**ctsa-2 (Carboxypeptidase), Caenorhabditis elegans**

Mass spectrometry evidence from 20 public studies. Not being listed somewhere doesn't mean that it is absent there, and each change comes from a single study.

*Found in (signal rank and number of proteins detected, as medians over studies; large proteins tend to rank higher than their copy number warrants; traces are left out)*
intestine  #62 of 2100 (1 study)
young adult  #180 of 3000 (2 studies, 110 to 240)
whole animal  #540 of 4700 (4 studies, 250 to 1000)
L4 larva  #380 of 1700 (1 study)
adult worm  #640 of 2100 (1 study)
whole organism  #1100 of 4300 (4 studies, 470 to 1600)
whole body  #650 of 1200 (5 studies, 150 to 2900)

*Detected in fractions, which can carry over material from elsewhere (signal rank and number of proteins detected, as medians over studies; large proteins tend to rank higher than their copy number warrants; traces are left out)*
whole animal, polysomes  #260 of 2900 (1 study)
larva, soluble fraction  #240 of 790 (1 study)
whole animal, insoluble fraction  #900 of 3900 (1 study)

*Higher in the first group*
vhl-1(ok161) mutant vs wild type — young adult Caenorhabditis elegans worms — 3.1-fold (n=3)

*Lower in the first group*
adult day 10 vs adult day 1 — single whole adult Caenorhabditis elegans worms — 7.6-fold (n=10)
adult day 5 vs adult day 1 — single whole adult Caenorhabditis elegans worms — 3.9-fold (n=11)
adult day 10 vs adult day 5 — single whole adult Caenorhabditis elegans worms — 2-fold (n=10)
GCN1 mutant vs wild type, young — polysome fraction of Caenorhabditis elegans — 1.5-fold (n=3)
day 6 vs day 0, wild type — insoluble protein aggregates from Caenorhabditis elegans — 1.8-fold (n=3)

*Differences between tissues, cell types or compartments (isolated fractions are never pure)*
gonad vs intestine, tissue pooled from five worms — Caenorhabditis elegans — quantified only in intestine, 5 worms (n=4)